PC 20:1_20:4

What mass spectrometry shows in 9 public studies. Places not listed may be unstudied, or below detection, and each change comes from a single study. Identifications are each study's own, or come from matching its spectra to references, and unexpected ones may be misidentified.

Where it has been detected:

* Hep3B cells (Homo sapiens) [2 studies]
* basal ganglia (Mus musculus) [2 studies]
* cerebellum (Mus musculus) [2 studies]
* cerebral cortex (Mus musculus) [2 studies]
* hippocampus (Mus musculus) [2 studies]
* hypothalamus (Mus musculus) [2 studies]
* medulla (Mus musculus) [2 studies]
* midbrain (Mus musculus) [2 studies]
* olfactory bulb (Mus musculus) [2 studies]
* pons (Mus musculus) [2 studies]
* thalamus (Mus musculus) [2 studies]
* tongue (Homo sapiens) [1 study]
* subcutaneous adipose tissue (Homo sapiens) [1 study]
* visceral adipose tissue (Homo sapiens) [1 study]
* U2OS cells (Homo sapiens) [1 study]
* blood serum (Rattus norvegicus) [1 study]
* gastrocnemius muscle (Rattus norvegicus) [1 study]

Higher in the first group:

* oral squamous cell carcinoma vs healthy contralateral tongue tissue — tongue epithelial tissue of oral cancer patients — 2.8x (n=10)

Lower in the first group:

* obese vs lean, subcutaneous depot — subcutaneous white adipose tissue pools from humans — 2.8x (n=3)